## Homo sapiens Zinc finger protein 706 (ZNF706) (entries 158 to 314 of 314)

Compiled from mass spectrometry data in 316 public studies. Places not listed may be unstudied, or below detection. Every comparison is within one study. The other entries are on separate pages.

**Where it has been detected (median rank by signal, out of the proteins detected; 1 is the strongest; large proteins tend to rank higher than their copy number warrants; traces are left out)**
- peripheral blood mononuclear cells | #3600 of 5700 (2 studies, 3300 to 3800)
- SK-N-BE(2)-C cells | #3200 of 4700 (1 study)
- memory T cells | #3500 of 5500 (1 study)
- giant cell tumor of bone cells | #4000 of 7000 (1 study)
- iPSC-derived astrocytes (Homo sapiens with JC polyomavirus) | #4100 of 7600 (1 study)
- osteosarcoma cells | #4000 of 7100 (1 study)
- jejunal mucosa | #3800 of 6400 (1 study)
- HEL cells | #3600 of 5500 (1 study)
- BJ-5ta cells | #3900 of 6400 (1 study)
- AML blasts | #3400 of 5000 (1 study)
- IMR-90 cells | #4500 of 8500 (1 study)
- ARPE-19 cells | #4000 of 6600 (2 studies, 3200 to 4700)
- HaCaT cells (Homo sapiens with Human alphaherpesvirus 1) | #4000 of 6600 (1 study)
- KM12 cells | #4100 of 6700 (1 study)
- GAMG cells | #4300 of 7400 (1 study)
- AsPC-1 cells | #4100 of 6700 (1 study)
- H4 cells | #3600 of 5100 (1 study)
- iPSC-derived cardiomyocytes | #5300 of 11000 (1 study)
- DAOY cells | #4200 of 7000 (1 study)
- peripheral blood leukemia cells | #3800 of 5800 (1 study)
- NCI-H1975 cells | #4500 of 7900 (1 study)
- patient-derived tumoroids | #4200 of 6600 (1 study)
- CD34+ hematopoietic stem/progenitor cells | #4300 of 7000 (1 study)
- cancer-associated fibroblasts | #4100 of 6400 (1 study)
- JeKo-1 cells | #3800 of 5500 (1 study)
- Ishikawa cells | #4300 of 6800 (1 study)
- HaCaT cells | #4700 of 8100 (2 studies, 3800 to 5600)
- Calu-3 cells | #4500 of 7400 (1 study)
- LPS141 cells | #4300 of 6600 (1 study)
- HFFF2 cells | #4300 of 6700 (1 study)
- LM2 cells | #4600 of 7400 (1 study)
- SK-MEL-147 cells | #4800 of 8000 (1 study)
- breast | #4100 of 5900 (1 study)
- Calu-3 cells (Homo sapiens with Severe acute respiratory syndrome coronavirus 2) | #4700 of 7400 (2 studies, 4500 to 4800)
- endothelial colony forming cells | #4900 of 8300 (1 study)
- 293T cells (Homo sapiens with Severe acute respiratory syndrome coronavirus 2) | #4800 of 7600 (1 study)
- bone marrow mesenchymal stem cells | #4600 of 7100 (1 study)
- A-498 cells | #4800 of 7400 (1 study)
- 293T cells | #4900 of 7600 (1 study)
- WM239A cells | #4700 of 7100 (1 study)
- 1321N1 cells | #5900 of 11000 (1 study)
- NCI-H1568 cells | #4800 of 7200 (1 study)
- osteoblasts | #4800 of 7100 (1 study)
- colon organoids | #5000 of 7400 (1 study)
- lentoid bodies | #5400 of 8700 (1 study)
- mammary xenograft tumor (Homo sapiens with Mus musculus) | #5200 of 8100 (1 study)
- HFFF-TERT fibroblasts (Homo sapiens with Human betaherpesvirus 5) | #5200 of 7800 (1 study)
- Huh7 cells | #5300 of 8200 (5 studies, 1900 to 6100)
- gastric cancer cell lines | #5200 of 7500 (1 study)
- Huh7 cells (Homo sapiens with Severe acute respiratory syndrome coronavirus 2) | #5200 of 7600 (1 study)
- A549 cells (Homo sapiens with Influenza A virus) | #5600 of 8600 (1 study)
- JJN-3 cells | #5800 of 8400 (1 study)
- NCI-H929 cells | #5900 of 8500 (1 study)
- T-REx-293 cells | #6200 of 8900 (1 study)

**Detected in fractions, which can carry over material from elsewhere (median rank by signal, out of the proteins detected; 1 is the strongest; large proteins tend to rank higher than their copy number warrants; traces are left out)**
- MDA-MB-231 cells, perchloric acid-soluble fraction | #140 of 540 (1 study)
- KBM-7 cells, chromatin | #880 of 3200 (1 study)
- BLaER1 cells, chromatin | #1100 of 4800 (1 study)
- MDA-MB-231 cells, nucleus | #1100 of 4600 (1 study)

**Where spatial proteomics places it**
- ribosome | CFBE41o- cells

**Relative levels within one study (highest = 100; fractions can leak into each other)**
- haematopoietic and lymphoid cancer cell lines 100, skin cancer cell lines 60, large intestine cancer cell lines 56, stomach cancer cell lines 54, down to biliary tract cancer cell lines 26
- HCC1954 cells 100, HCC1569 cells 94, LCC2 cells 92, MCF7 cells 70, down to SK-BR-3 cells 47
- ALL-SIL cells 100, COG-LL-394h cells 91, TMD5 cells 80, MHH-CALL-4 cells 75, down to TALL-104 cells 32
- HuH-1 cells 100, PH5CH hepatocytes 57, PLC/PRF/5 cells 26, HLF cells 25, down to SNU-182 cells 8
- Panc 10.05 cells 100, SW1990 cells 70, AsPC-1 cells 61, HPAC cells 42, down to MIA PaCa-2 cells 28
- HuH-1 cells 100, PH5CH-LTm cells 86, PH5CH cells 56, PH5CM-LTb1 cells 26, down to SNU-182 cells 8
- GIN8 cells 100, GIN31 cells 80, GIN28 cells 64, astrocytes 20
- fractions of neural stem cells: nucleus 100, whole 38, cytosol 30

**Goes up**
- IFNα (500 U/ml, 16 h) vs no IFNα, in V5-EGFP expressing cells — human A549 cells expressing doxycycline-induced V5-tagged proteins — quantified only in EGFP IFN (n=3)
- osteogenic induction for 14 days vs growth medium (day 0), control shRNA cells — human ASC/TERT1 adipose-derived mesenchymal stem cells carrying a control shRNA vector — 1.6-fold (n=3)
- ML-792 (SUMOi) vs DMSO, 24 h after induction — chromatin fraction of human BLaER1 cells — 1.8-fold (n=3)
- IFNγ vs untreated — human HAP1 wild-type cells — 1.6-fold (n=3)
- chronic heat stress 39 °C for 1 day vs 37 °C, wild type — human HEK293T cells — 1.6-fold (n=3)
- chronic heat stress 39 °C for 4 days vs 37 °C, wild type — human HEK293T cells — 1.7-fold (n=3)
- iPSC 201B7 vs parental dermal fibroblasts — human induced pluripotent stem cells 201B7 vs human dermal fibroblasts HDF1388 in culture — quantified only in iPSC (n=3)
- CDS2 knockout vs control sgRNA — human K562 leukemia cells — 1.8-fold (n=4)
- long-term estrogen-deprived (LTED) vs parental, both serum-starved and unstimulated — human MCF7 breast cancer cells — 1.5-fold (n=3)
- PC3 prostate cancer cells vs benign RWPE-1 cells, both in MEM — human PC3 prostate cancer cells vs human RWPE-1 benign prostate epithelial cells — 1.5-fold (n=3)
- 10 µM TCBPA vs DMSO (8 days) — in vitro differentiated human SGBS adipocytes — 1.5-fold (n=4)
- SW620 vs SW480 cells — human SW620 colorectal adenocarcinoma cells vs human SW480 colorectal adenocarcinoma cells — 1.4-fold (n=3)

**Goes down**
- 6 Gy irradiation (48 h) vs untreated, in PBRM1 knockout cells — human 1BR3-hTERT immortalized fibroblasts — 1.8-fold (n=2)
- 22Rv1 prostate cancer cells vs benign RWPE-1 cells, both in MEM — human 22Rv1 prostate cancer cells vs human RWPE-1 benign prostate epithelial cells — 1.6-fold (n=3)
- A. baumannii outer membrane vesicles (100 μg/ml, 3 h) vs PBS — human A549 lung epithelial cells — 2.2-fold (n=5)
- cisplatin vs dimethylformamide vehicle — human A549 lung carcinoma cells — 1.8-fold (n=5)
- IFN-beta deltaS13 10x vs mock — human A549 lung epithelial cells carrying an ISG15-promoter Renilla reporter (AIR cells) — 2.5-fold (n=3)
- osteogenic induction for 14 days vs growth medium (day 0), mock control cells — human ASC/TERT1 adipose-derived mesenchymal stem cells carrying an empty vector — 1.8-fold (n=3)
- prototypic OROV BeAn infection vs mock — brain organoids derived from human induced pluripotent stem cells — 1.9-fold (n=3)
- ancestral SARS-CoV-2 (7 days) vs not infected — human Calu-3 lung adenocarcinoma cells — 1.7-fold (n=3)
- alpha variant SARS-CoV-2 (7 days) vs not infected — human Calu-3 lung adenocarcinoma cells — 1.9-fold (n=3)
- WEHI-092 (10 µM, 6 h) vs DMSO — human DLD-1 colorectal cancer cells — 1.5-fold (n=5)
- WEHI-092 (6 h) vs DMSO — human DLD-1 colorectal adenocarcinoma cells — 1.5-fold (n=5)
- doxycycline-induced EWSR1-FLI1 knockdown vs untreated — human EW-1 Ewing sarcoma cells with doxycycline-inducible EWSR1-FLI1 shRNA — 1.6-fold (n=3)
- MG132 vs DMSO in cysteine-free medium — human HEK293T cells — 1.8-fold (n=4)
- venetoclax-azacitidine resistant subline vs parental — human HL-60 acute myeloid leukemia cells — 1.8-fold (n=4)
- narciclasine (24 h) vs DMSO — human HMC3 microglial cells — 2.3-fold (n=3)
- day 7 vs day 0 of differentiation — human imBMEP-A immortalized bone marrow erythroid progenitor cells — 2-fold (n=8)
- Ngn2-induced neurons (18 days) vs hiPSCs — human hiPSC-derived Ngn2-induced neurons vs human hiPSCs — 4.8-fold (n=2)
- day 1 vs day 0 of neuronal differentiation — H9 human embryonic stem cells differentiating into induced neurons by NGN2 induction — 2.3-fold (n=2)
- day 2 vs day 0 of neuronal differentiation — H9 human embryonic stem cells differentiating into induced neurons by NGN2 induction — 2.6-fold (n=2)
- day 4 vs day 0 of neuronal differentiation — H9 human embryonic stem cells differentiating into induced neurons by NGN2 induction — 3.7-fold (n=2)
- day 6 vs day 0 of neuronal differentiation — H9 human embryonic stem cells differentiating into induced neurons by NGN2 induction — 4.3-fold (n=2); this study has 3 more such comparisons
- iPSC-derived endothelial cells (day 21) vs undifferentiated iPSCs — human iPSC-derived endothelial cells vs human induced pluripotent stem cells — 2.6-fold (n=3)
- day 7 of neuronal differentiation vs undifferentiated iPSCs — human KOLF2.1J iPSCs differentiated into neurons in culture — 1.5-fold (n=5)
- day 14 of neuronal differentiation vs undifferentiated iPSCs — human KOLF2.1J iPSCs differentiated into neurons in culture — 1.7-fold (n=5)
- day 21 of neuronal differentiation vs undifferentiated iPSCs — human KOLF2.1J iPSCs differentiated into neurons in culture — 1.8-fold (n=5)
- day 28 of neuronal differentiation vs undifferentiated iPSCs — human KOLF2.1J iPSCs differentiated into neurons in culture — 1.8-fold (n=5)
- HSV-1 (MOI 1, 5 days) vs mock infection — human iPSC-derived (KOLF2.1J) neurons differentiated for 21 days — 2.6-fold (n=3)
- day 4 of differentiation vs day 0 iPSCs — human Ff-I01 iPSCs differentiated into hepatocyte-like cells in 2D culture — 1.8-fold (n=2)
- day 7 of differentiation vs day 0 iPSCs — human Ff-I01 iPSCs differentiated into hepatocyte-like cells in 2D culture — 1.6-fold (n=3)
- day 9 of differentiation vs day 0 iPSCs — human Ff-I01 iPSCs differentiated into hepatocyte-like cells in 2D culture — 2-fold (n=3)
- day 13 of differentiation vs day 0 iPSCs — human Ff-I01 iPSCs differentiated into hepatocyte-like cells in 2D culture — 2.9-fold (n=3); this study has 2 more such comparisons
- CTL019 CAR-T cells (3 days) vs no CAR-T cells, non-targeting control — human JeKo-1 mantle cell lymphoma cells with CRISPR activation — 3-fold (n=3)
- ATP6V1E1 knockdown vs non-targeting control — lysosomes isolated by Lyso-IP from human K562 CRISPRi cells (total lysosomal extract) — 1.7-fold (n=3)
- 100 nM CG-428 (6 h) vs DMSO — human KM-12 colorectal cancer cells — quantified only in DMSO 6 h (n=3)
- LNCaP prostate cancer cells vs benign RWPE-1 cells, both in MEM — human LNCaP prostate cancer cells vs human RWPE-1 benign prostate epithelial cells — quantified only in RWPE-1 MEM (n=3)
- cisplatin-resistant vs cisplatin-sensitive — human MDA-MB-231 triple-negative breast cancer cells — 1.6-fold (n=3)
- palbociclib (7 days) vs DMSO, in serum-containing medium — human MDA-MB-231 breast cancer cells — 3.1-fold (n=2)
- palbociclib (7 days) vs DMSO, serum-free medium for the last 24 h — human MDA-MB-231 breast cancer cells — 2.4-fold (n=3)
- palbociclib (7 days) vs DMSO — serum-free culture medium of human MDA-MB-231 breast cancer cells — 1.4-fold (n=3)
- WEHI-092 (10 µM, 24 h) vs DMSO — human MDA-MB-231 breast cancer cells — 1.9-fold (n=5)
- FT709 (10 µM, 24 h) vs DMSO — human MDA-MB-231 breast cancer cells — 1.7-fold (n=4)
- WEHI-092 (10 µM, 24 h) vs DMSO — human MDA-MB-231 breast cancer cells — 1.5-fold (n=4)
- WEHI-092 (24 h) vs DMSO — human MDA-MB-231 breast cancer cells — 1.9-fold (n=5)
- doxycycline-induced EWSR1-FLI1 knockdown vs untreated — human MHH-ES-1 Ewing sarcoma cells with doxycycline-inducible EWSR1-FLI1 shRNA — 2.2-fold (n=3)
- E14 (1 µM, 18 h) vs DMSO — human MM.1S multiple myeloma cells — 2.4-fold (n=4)
- IFN-γ (48 h) vs no IFN-γ, both with negative control siRNA — human NCI-H1944 lung adenocarcinoma cells — 1.5-fold (n=3)
- IFN-γ (24 h) vs no IFN-γ, both with PTP4A1 siRNA — human NCI-H1944 lung adenocarcinoma cells — 1.6-fold (n=3)
- IFN-γ (48 h) vs no IFN-γ, both with PTP4A1 siRNA — human NCI-H1944 lung adenocarcinoma cells — 1.4-fold (n=3)
- DOT1L inhibitor plus EZH2 inhibitor vs DMSO — human OCI-Ly18 diffuse large B cell lymphoma cells — 1.5-fold (n=4)
- 5 uM brequinar (24 h) vs DMSO — human PaTu-8988T pancreatic cancer cells — 1.5-fold (n=3)
- β-boswellic acid (50 µM, 48 h) vs untreated — human PC-3 prostate cancer cells — 1.5-fold (n=3)
- doxycycline-induced EWSR1-FLI1 knockdown vs untreated — human RD-ES Ewing sarcoma cells with doxycycline-inducible EWSR1-FLI1 shRNA — 1.6-fold (n=3)
- day 18 vs day 0 of neuronal induction, 2D culture — human ReNcell neural stem cells differentiated into neurons — 2.1-fold (n=2)
- palbociclib 6 days vs 2 days — human RPE1 cells arrested in G1 with palbociclib — 1.3-fold (n=3)
- palbociclib alone (enlarged) vs palbociclib plus Torin1 for 6 days — human RPE1 cells arrested in G1 with palbociclib — 1.4-fold (n=3)
- differentiation for 10 days vs undifferentiated, wild type — human SH-SY5Y neuroblastoma cells — 2.9-fold (n=3)
- CDS2 knockout vs control sgRNA — human SK-MEL-2 melanoma cells — 1.7-fold (n=4)
- hypoxia vs normoxia, both at pH 7.4 — human SW1222 colorectal cancer cells — 2.2-fold (n=3)
- MVA infection (12 h) vs mock-infected (12 h) — PMA-differentiated human THP-1 macrophages — 1.7-fold (n=2)
- MVA infection with cytosine arabinoside (12 h) vs mock-infected (12 h) — PMA-differentiated human THP-1 macrophages — 1.6-fold (n=2)
- heat-inactivated MVA (12 h) vs mock-infected (12 h) — PMA-differentiated human THP-1 macrophages — 1.4-fold (n=2)
- DON vs untreated — human U1 promonocytic cells latently infected with HIV-1 — 2.1-fold (n=3)
- DON plus prostratin vs untreated — human U1 promonocytic cells latently infected with HIV-1 — 2-fold (n=3)
- prostratin vs untreated — human U937 promonocytic cells — 1.3-fold (n=3)
- DON vs untreated — human U937 promonocytic cells — 2.3-fold (n=3)
- DON plus prostratin vs untreated — human U937 promonocytic cells — 2.7-fold (n=3)
- TBXT-inhibiting DARPin D4 vs control DARPin E3_5, both with IGFBP3 knockout — human UM-Chor1 chordoma cells expressing Cas9 — 2.7-fold (n=3)

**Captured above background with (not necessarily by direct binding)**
- AMP-Rlig1 pull-down vs bead control, unstressed cells — pull-downs with recombinant AMP-Rlig1 from lysates of human HEK293 Rlig1-knockout cells vs pull-downs with beads alone from lysates of human HEK293 Rlig1-knockout cells — 6.6-fold (n=3)
- 3xFLAG-DIDO1 pull-down vs empty vector — anti-FLAG pull-downs from human HEK293T cells transiently transfected with 3xFLAG constructs — quantified only in DIDO1 (n=3)
- 3xFLAG-DIDO1 ΔN pull-down vs empty vector — anti-FLAG pull-downs from human HEK293T cells transiently transfected with 3xFLAG constructs — quantified only in DIDO1 ΔN (n=3)
- 3xFLAG-DIDO2 pull-down vs empty vector — anti-FLAG pull-downs from human HEK293T cells transiently transfected with 3xFLAG constructs — quantified only in DIDO2 (n=3)
- 3xFLAG-DIDO3 pull-down vs empty vector — anti-FLAG pull-downs from human HEK293T cells transiently transfected with 3xFLAG constructs — quantified only in DIDO3 (n=3); this study has 2 more such comparisons
- ATG7(2) pull-down vs empty vector pull-down — anti-FLAG pull-downs from human Huh7 cells — quantified only in ATG7(2) bait (n=3)

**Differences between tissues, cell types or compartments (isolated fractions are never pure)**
- HepG2 cells vs PH5CH hepatocytes — Homo sapiens — 3.7-fold lower (n=3)
- HLE cells vs PH5CH hepatocytes — Homo sapiens — 3.1-fold lower (n=3)
- nucleus vs whole cell input — human neural stem cells — 2.4-fold higher (n=4)
- nucleus vs cytosol — human neural stem cells — 2.9-fold higher (n=4)

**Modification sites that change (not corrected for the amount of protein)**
- K7 acetylation (Q9Y5V0): MS-275 (3 µM, 24 h) vs untreated — human HAP1 cells — 1.3-fold higher (n=3)